Protein abundance in human MCF7 breast cancer cells after 24 h in DMSO vehicle (rows 1–310 of 3415)

MCF7 is a widely used estrogen receptor-positive breast adenocarcinoma cell line of luminal epithelial character. These cells were the vehicle-only control in a study of compound 6c, a synthetic 4-bisarylurea thiouracil derivative that is cytotoxic to breast cancer cells and induces apoptosis. The cells were kept in 0.5% DMSO for 24 hours, detached with trypsin and lysed, and the whole-cell lysate was digested and measured by label-free data-independent mass spectrometry.

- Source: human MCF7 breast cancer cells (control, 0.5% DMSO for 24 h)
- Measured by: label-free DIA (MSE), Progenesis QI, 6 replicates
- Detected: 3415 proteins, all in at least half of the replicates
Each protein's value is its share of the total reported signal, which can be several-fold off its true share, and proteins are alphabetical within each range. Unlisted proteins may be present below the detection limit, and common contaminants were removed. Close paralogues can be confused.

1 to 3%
gene,accession,description
GAPDH/GAPDHS,P04406,Glyceraldehyde-3-phosphate dehydrogenase
KRT18,P05783,"Keratin, type I cytoskeletal 18"
PKM,P14618,Pyruvate kinase PKM

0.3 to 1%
symbol,protein_id,protein
ACTN4,O43707,Alpha-actinin-4
ALDOA,P04075,Fructose-bisphosphate aldolase A
DHX9,Q08211,ATP-dependent RNA helicase A
EEF2,P13639,Elongation factor 2
ENO1,P06733,Alpha-enolase
FLNA,A0A087WWY3,Filamin-A
HNRNPA1/HNRNPA1L2,P09651,Heterogeneous nuclear ribonucleoprotein A1
HNRNPAB,D6RD18,Heterogeneous nuclear ribonucleoprotein A/B
HNRNPK,P61978,Heterogeneous nuclear ribonucleoprotein K
HSP90AA1,P07900,Heat shock protein HSP 90-alpha
HSP90AB1,P08238,Heat shock protein HSP 90-beta
HSPA1B/HSPA1A,P0DMV9,Heat shock 70 kDa protein 1B
HSPA5,P11021,Endoplasmic reticulum chaperone BiP
HSPA8,P11142,Heat shock cognate 71 kDa protein
HSPD1,P10809,"60 kDa heat shock protein, mitochondrial"
KRT19,P08727,"Keratin, type I cytoskeletal 19"
KRT8,P05787,"Keratin, type II cytoskeletal 8"
MIF,P14174,Macrophage migration inhibitory factor
PFN1,P07737,Profilin-1
PGAM1/PGAM2,P18669,Phosphoglycerate mutase 1
PGK1,P00558,Phosphoglycerate kinase 1
PPIA,P62937,Peptidyl-prolyl cis-trans isomerase A
PRDX1,Q06830,Peroxiredoxin-1
PRDX2,P32119,Peroxiredoxin-2
RAN,P62826,GTP-binding nuclear protein Ran
RPLP2,P05387,Large ribosomal subunit protein P2
S100A11,P31949,Protein S100-A11
SLC25A5,P05141,ADP/ATP translocase 2
TKT,P29401,Transketolase
TXN,P10599,Thioredoxin
UGDH,O60701,UDP-glucose 6-dehydrogenase
YWHAZ,P63104,14-3-3 protein zeta/delta

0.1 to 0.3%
gene,protein_id,description
ACTB/ACTG1,P60709,"Actin, cytoplasmic 1"
ACTN1,P12814,Alpha-actinin-1
ACTR3,P61158,Actin-related protein 3
AHSA1,O95433,Activator of 90 kDa heat shock protein ATPase homolog 1
ANP32A,P39687,Acidic leucine-rich nuclear phosphoprotein 32 family member A
ANXA2,P07355,Annexin A2
APEX1,P27695,DNA repair nuclease/redox regulator APEX1
ATIC,P31939,Bifunctional purine biosynthesis protein ATIC
ATP5F1A,P25705,"ATP synthase F(1) complex subunit alpha, mitochondrial"
ATP5F1B,P06576,"ATP synthase F(1) complex subunit beta, mitochondrial"
ATP5MK,Q96IX5,"ATP synthase F(0) complex subunit k, mitochondrial"
BLVRB,P30043,Flavin reductase (NADPH)
C1QBP,Q07021,"Complement component 1 Q subcomponent-binding protein, mitochondrial"
CA2,P00918,Carbonic anhydrase 2
CALR,P27797,Calreticulin
CANX,P27824,Calnexin
CAP1,Q01518,Adenylyl cyclase-associated protein 1
CBX3,Q13185,Chromobox protein homolog 3
CCT2,P78371,T-complex protein 1 subunit beta
CCT3/CDO1,P49368,T-complex protein 1 subunit gamma
CCT4,P50991,T-complex protein 1 subunit delta
CCT8,P50990,T-complex protein 1 subunit theta
CLIC1,O00299,Chloride intracellular channel protein 1
CLTC,Q00610,Clathrin heavy chain 1
CPNE3,O75131,Copine-3
CRABP2,P29373,Cellular retinoic acid-binding protein 2
CS,O75390,"Citrate synthase, mitochondrial"
CSTB,P04080,Cystatin-B
CTSD,P07339,Cathepsin D
DBI,P07108,Acyl-CoA-binding protein
DDX5,P17844,Probable ATP-dependent RNA helicase DDX5
DLD,P09622,"Dihydrolipoyl dehydrogenase, mitochondrial"
DSTN,P60981,Destrin
EEF1A2,Q05639,Elongation factor 1-alpha 2
EEF1D,P29692,Elongation factor 1-delta
EEF1G,P26641,Elongation factor 1-gamma
EIF4A1,P60842,Eukaryotic initiation factor 4A-I
EIF4A3,P38919,Eukaryotic initiation factor 4A-III
EZR,P15311,Ezrin
FAU,P62861,Ubiquitin-like FUBI-ribosomal protein eS30 fusion protein
FBP1,P09467,"Fructose-1,6-bisphosphatase 1"
FBP2,O00757,"Fructose-1,6-bisphosphatase isozyme 2"
FKBP3,Q00688,Peptidyl-prolyl cis-trans isomerase FKBP3
FKBP4,Q02790,Peptidyl-prolyl cis-trans isomerase FKBP4
G6PD,P11413,Glucose-6-phosphate 1-dehydrogenase
GDI2,P50395,Rab GDP dissociation inhibitor beta
GPI,P06744,Glucose-6-phosphate isomerase
GSPT1/GSPT2,P15170,Eukaryotic peptide chain release factor GTP-binding subunit ERF3A
HACD3,Q9P035,Very-long-chain (3R)-3-hydroxyacyl-CoA dehydratase 3
HEPHL1,Q6MZM0,Ferroxidase HEPHL1
HMGB1/HMGB1P1,P09429,High mobility group protein B1
HNRNPA0,Q13151,Heterogeneous nuclear ribonucleoprotein A0
HNRNPA2B1,P22626,Heterogeneous nuclear ribonucleoproteins A2/B1
HNRNPA3,P51991,Heterogeneous nuclear ribonucleoprotein A3
HNRNPC,G3V4C1,Heterogeneous nuclear ribonucleoproteins C1/C2
HNRNPD,Q14103,Heterogeneous nuclear ribonucleoprotein D0
HNRNPU,Q00839,Heterogeneous nuclear ribonucleoprotein U
HP1BP3,Q5SSJ5,Heterochromatin protein 1-binding protein 3
HSP90B1,P14625,Endoplasmin
HSPA9,P38646,"Stress-70 protein, mitochondrial"
HSPE1,P61604,"10 kDa heat shock protein, mitochondrial"
LDHA,P00338,L-lactate dehydrogenase A chain
LMNB1,P20700,Lamin-B1
LRRC59,Q96AG4,Leucine-rich repeat-containing protein 59
LXN,Q9BS40,Latexin
MACROH2A1,O75367,Core histone macro-H2A.1
MDH2,P40926,"Malate dehydrogenase, mitochondrial"
MGST1,P10620,Microsomal glutathione S-transferase 1
MLH1,P40692,DNA mismatch repair protein Mlh1
MTPN,P58546,Myotrophin
MYL12A/MYL12B/MYL9,P19105,Myosin regulatory light chain 12A
NANS,Q9NR45,N-acetylneuraminate-9-phosphate synthase
NCL,P19338,Nucleolin
NHERF1,O14745,Na(+)/H(+) exchange regulatory cofactor NHE-RF1
NONO,Q15233,Non-POU domain-containing octamer-binding protein
NPM1,P06748,Nucleophosmin
NUBP2,Q9Y5Y2,Cytosolic Fe-S cluster assembly factor NUBP2
NUTF2,P61970,Nuclear transport factor 2
P4HB,P07237,Protein disulfide-isomerase
PA2G4,Q9UQ80,Proliferation-associated protein 2G4
PAICS,P22234,Bifunctional phosphoribosylaminoimidazole carboxylase/phosphoribosylaminoimidazole succinocarboxamide synthetase
PARK7,Q99497,Parkinson disease protein 7
PCBP1,Q15365,Poly(rC)-binding protein 1
PCNA,P12004,Proliferating cell nuclear antigen
PDIA3,P30101,Protein disulfide-isomerase A3
PDIA6,Q15084,Protein disulfide-isomerase A6
PEBP1,P30086,Phosphatidylethanolamine-binding protein 1
PGD,P52209,"6-phosphogluconate dehydrogenase, decarboxylating"
PLS3,H7C4N2,Plastin-3
PPIB,P23284,Peptidyl-prolyl cis-trans isomerase B
PRDX6,P30041,Peroxiredoxin-6
PRKCSH,P14314,Glucosidase 2 subunit beta
PSMA5,P28066,Proteasome subunit alpha type-5
PSMA6,P60900,Proteasome subunit alpha type-6
PSMA7,O14818,Proteasome subunit alpha type-7
PSMB1,P20618,Proteasome subunit beta type-1
PSMB4,P28070,Proteasome subunit beta type-4
PTBP1,P26599,Polypyrimidine tract-binding protein 1
PTGES3,Q15185,Prostaglandin E synthase 3
PTMA,P06454,Prothymosin alpha
PTPN1,P18031,Tyrosine-protein phosphatase non-receptor type 1
RAB11B/RAB11A,Q15907,Ras-related protein Rab-11B
RAB7A,P51149,Ras-related protein Rab-7a
RBMX,P38159,"RNA-binding motif protein, X chromosome"
RDX,P35241,Radixin
RICTOR,Q6R327,Rapamycin-insensitive companion of mTOR
RPL10,P27635,Large ribosomal subunit protein uL16
RPL12,P30050,Large ribosomal subunit protein uL11
RPL13,P26373,Large ribosomal subunit protein eL13
RPL14,P50914,Large ribosomal subunit protein eL14
RPL15,P61313,Large ribosomal subunit protein eL15
RPL18,Q07020,Large ribosomal subunit protein eL18
RPL19,P84098,Large ribosomal subunit protein eL19
RPL22,P35268,Large ribosomal subunit protein eL22
RPL23,P62829,Large ribosomal subunit protein uL14
RPL23A,P62750,Large ribosomal subunit protein uL23
RPL24,P83731,Large ribosomal subunit protein eL24
RPL27A,P46776,Large ribosomal subunit protein uL15
RPL30,P62888,Large ribosomal subunit protein eL30
RPL31,P62899,Large ribosomal subunit protein eL31
RPL4,P36578,Large ribosomal subunit protein uL4
RPL5,P46777,Large ribosomal subunit protein uL18
RPL7,P18124,Large ribosomal subunit protein uL30
RPL7A,P62424,Large ribosomal subunit protein eL8
RPLP0/RPLP0P6,P05388,Large ribosomal subunit protein uL10
RPN1,P04843,Dolichyl-diphosphooligosaccharide--protein glycosyltransferase subunit 1
RPS11,P62280,Small ribosomal subunit protein uS17
RPS13,P62277,Small ribosomal subunit protein uS15
RPS14,P62263,Small ribosomal subunit protein uS11
RPS15A,P62244,Small ribosomal subunit protein uS8
RPS16,P62249,Small ribosomal subunit protein uS9
RPS18,P62269,Small ribosomal subunit protein uS13
RPS2,P15880,Small ribosomal subunit protein uS5
RPS20,P60866,Small ribosomal subunit protein uS10
RPS23,P62266,Small ribosomal subunit protein uS12
RPS24,P62847,Small ribosomal subunit protein eS24
RPS27L/RPS27,Q71UM5,Ribosomal protein eS27-like
RPS28,P62857,Small ribosomal subunit protein eS28
RPS3,P23396,Small ribosomal subunit protein uS3
RPS4X,P62701,"Small ribosomal subunit protein eS4, X isoform"
RPS6,P62753,Small ribosomal subunit protein eS6
RPS8,P62241,Small ribosomal subunit protein eS8
RPS9,P46781,Small ribosomal subunit protein uS4
RPSA,P08865,Small ribosomal subunit protein uS2
S100P,P25815,Protein S100-P
SET,Q01105,Protein SET
SFN,P31947,14-3-3 protein sigma
SFPQ,P23246,"Splicing factor, proline- and glutamine-rich"
SLC25A24,Q6NUK1,Mitochondrial adenyl nucleotide antiporter SLC25A24
SLC7A5,Q01650,Large neutral amino acids transporter small subunit 1
SNRPE,P62304,Small nuclear ribonucleoprotein E
SOD1,P00441,Superoxide dismutase [Cu-Zn]
SPG21,Q9NZD8,Maspardin
SRP9,P49458,Signal recognition particle 9 kDa protein
SRSF3,P84103,Serine/arginine-rich splicing factor 3
STARD10,Q9Y365,START domain-containing protein 10
STIP1,P31948,Stress-induced-phosphoprotein 1
SYNCRIP,O60506,Heterogeneous nuclear ribonucleoprotein Q
TAGLN2,P37802,Transgelin-2
TFF1,P04155,Trefoil factor 1
TPD52L2,O43399,Tumor protein D54
TPI1,P60174,Triosephosphate isomerase
TPM3,A0A087WWU8,Tropomyosin alpha-3 chain
TRIM28,Q13263,Transcription intermediary factor 1-beta
TUBA1C,Q9BQE3,Tubulin alpha-1C chain
TUFM,P49411,"Elongation factor Tu, mitochondrial"
UBA1,P22314,Ubiquitin-like modifier-activating enzyme 1
UBE2L3/UBE2L5,P68036,Ubiquitin-conjugating enzyme E2 L3
UBE2V1,Q13404,Ubiquitin-conjugating enzyme E2 variant 1
VAPB,O95292,Vesicle-associated membrane protein-associated protein B/C
VCP,P55072,Transitional endoplasmic reticulum ATPase
VDAC1,P21796,Non-selective voltage-gated ion channel VDAC1
XRCC6,P12956,X-ray repair cross-complementing protein 6
YWHAB,P31946,14-3-3 protein beta/alpha
YWHAE,P62258,14-3-3 protein epsilon
YWHAG,P61981,14-3-3 protein gamma
YWHAQ,P27348,14-3-3 protein theta
ZSCAN5A,Q9BUG6,Zinc finger and SCAN domain-containing protein 5A

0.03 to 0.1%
gene,protein_id,name
ACTR2,P61160,Actin-related protein 2
ARHGDIA,J3QQX2,Rho GDP-dissociation inhibitor 1
ATP1A1,P05023,Sodium/potassium-transporting ATPase subunit alpha-1
ATXN10,Q9UBB4,Ataxin-10
BANF1,O75531,Barrier-to-autointegration factor
BASP1,P80723,Brain acid soluble protein 1
BCAP31,P51572,B-cell receptor-associated protein 31
CACYBP,Q9HB71,Calcyclin-binding protein
CAND1,Q86VP6,Cullin-associated NEDD8-dissociated protein 1
CAPN1,P07384,Calpain-1 catalytic subunit
CCT7,Q99832,T-complex protein 1 subunit eta
CDC42/RHOQ,P60953,Cell division control protein 42 homolog
CERS2,Q96G23,Ceramide synthase 2
CORO1B,Q9BR76,Coronin-1B
COX4I1,P13073,"Cytochrome c oxidase subunit 4 isoform 1, mitochondrial"
CRTAP,O75718,Cartilage-associated protein
CSE1L,P55060,Exportin-2
CTTN,Q14247,Src substrate cortactin
DAD1,P61803,Dolichyl-diphosphooligosaccharide--protein glycosyltransferase subunit DAD1
DDT/DDTL,P30046,D-dopachrome decarboxylase
DDX39A,O00148,ATP-dependent RNA helicase DDX39A
DDX39B,Q13838,Spliceosome RNA helicase DDX39B
DPP3,Q9NY33,Dipeptidyl peptidase 3
EEF1A1/EEF1A1P5,P68104,Elongation factor 1-alpha 1
EEF1B2,P24534,Elongation factor 1-beta
ETFB,P38117,Electron transfer flavoprotein subunit beta
FAM135A,Q9P2D6,Protein FAM135A
GANAB,Q14697,Neutral alpha-glucosidase AB
GLO1,Q04760,Lactoylglutathione lyase
GNPNAT1,Q96EK6,Glucosamine 6-phosphate N-acetyltransferase
H2AJ/H2AC11/H2AC7/…,Q9BTM1,Histone H2A.J
H2AZ1/H2AZ2,P0C0S5,Histone H2A.Z
HADHA,P40939,"Trifunctional enzyme subunit alpha, mitochondrial"
HERC2,A0A0J9YVP0,E3 ubiquitin-protein ligase HERC2
HMGN1,P05114,Non-histone chromosomal protein HMG-14
HNRNPF,P52597,Heterogeneous nuclear ribonucleoprotein F
HNRNPL,P14866,Heterogeneous nuclear ribonucleoprotein L
HSD17B10,Q99714,3-hydroxyacyl-CoA dehydrogenase type-2
IDH2,P48735,"Isocitrate dehydrogenase [NADP], mitochondrial"
IQGAP1,P46940,Ras GTPase-activating-like protein IQGAP1
KARS1,Q15046,Lysine--tRNA ligase
KPNB1,Q14974,Importin subunit beta-1
MAST4,H7C1I9,Microtubule-associated serine/threonine-protein kinase 4
MET,P08581,Hepatocyte growth factor receptor
MTCL1,Q9Y4B5,Microtubule cross-linking factor 1
MTHFD1,P11586,"C-1-tetrahydrofolate synthase, cytoplasmic"
MYH9,P35579,Myosin-9
NAA25,Q14CX7,"N-alpha-acetyltransferase 25, NatB auxiliary subunit"
NDUFAB1,O14561,"Acyl carrier protein, mitochondrial"
NIFK,Q9BYG3,MKI67 FHA domain-interacting nucleolar phosphoprotein
PDAP1,Q13442,28 kDa heat- and acid-stable phosphoprotein
PDIA4,P13667,Protein disulfide-isomerase A4
PFKP,Q01813,"ATP-dependent 6-phosphofructokinase, platelet type"
PHB1,P35232,Prohibitin 1
PHB2,Q99623,Prohibitin-2
PMFBP1,Q8TBY8,Polyamine-modulated factor 1-binding protein 1
POLR1D,P0DPB6,DNA-directed RNA polymerases I and III subunit RPAC2
PPA1,Q15181,Inorganic pyrophosphatase
PPP2CB/PPP2CA,P62714,Serine/threonine-protein phosphatase 2A catalytic subunit beta isoform
PRDM2,Q13029,PR domain zinc finger protein 2
PRMT1,Q99873,Protein arginine N-methyltransferase 1
PSMB3,P49720,Proteasome subunit beta type-3
PSMB5,P28074,Proteasome subunit beta type-5
PSME1,Q06323,Proteasome activator complex subunit 1
RAB14,P61106,Ras-related protein Rab-14
RAB1A,P62820,Ras-related protein Rab-1A
RCC1,P18754,Regulator of chromosome condensation
RNF10,Q8N5U6,E3 ubiquitin-protein ligase RNF10
RNF17,Q9BXT8,RING finger protein 17
RPL18A,Q02543,Large ribosomal subunit protein eL20
RPL26/RPL26L1,P61254,Large ribosomal subunit protein uL24
RPL28,P46779,Large ribosomal subunit protein eL28
RPL35,P42766,Large ribosomal subunit protein uL29
RPN2,P04844,Dolichyl-diphosphooligosaccharide--protein glycosyltransferase subunit 2
RPS15,P62841,Small ribosomal subunit protein uS19
RSL1D1,O76021,Ribosomal L1 domain-containing protein 1
SEC22B,O75396,Vesicle-trafficking protein SEC22b
SERBP1,Q8NC51,SERPINE1 mRNA-binding protein 1
SERPINH1,P50454,Serpin H1
SF3B3,Q15393,Splicing factor 3B subunit 3
SND1,Q7KZF4,Staphylococcal nuclease domain-containing protein 1
SNU13,P55769,NHP2-like protein 1
SSB,P05455,Lupus La protein
STXBP1,P61764,Syntaxin-binding protein 1
TALDO1,P37837,Transaldolase
TM9SF3,Q9HD45,Transmembrane 9 superfamily member 3
TMED10,P49755,Transmembrane emp24 domain-containing protein 10
TXNDC5,Q8NBS9,Thioredoxin domain-containing protein 5
U2AF1/U2AF1L4,Q01081,Splicing factor U2AF 35 kDa subunit
U2AF2,P26368,Splicing factor U2AF 65 kDa subunit
UBE2N/UBE2NL,P61088,Ubiquitin-conjugating enzyme E2 N
UFM1,P61960,Ubiquitin-fold modifier 1
UQCRC1,P31930,"Cytochrome b-c1 complex subunit 1, mitochondrial"
UQCRC2,P22695,"Cytochrome b-c1 complex subunit 2, mitochondrial"
XRCC5,P13010,X-ray repair cross-complementing protein 5
YBX1/YBX2,P67809,Y-box-binding protein 1
ZNF695,Q8IW36,Zinc finger protein 695

Glycolytic enzymes (GAPDH, PKM, ENO1, ALDOA, PGK1), heat shock chaperones and 14-3-3 proteins lead the list, as expected for a cultured cell line. The simple-epithelium keratins KRT8, KRT18 and KRT19 rank near the top, in keeping with the luminal epithelial origin of MCF7, and S100P is also prominent. Values are each protein's share of the total measured intensity, not absolute amounts. Samples were run in duplicate, so the six runs include repeat injections and are not six independent cultures.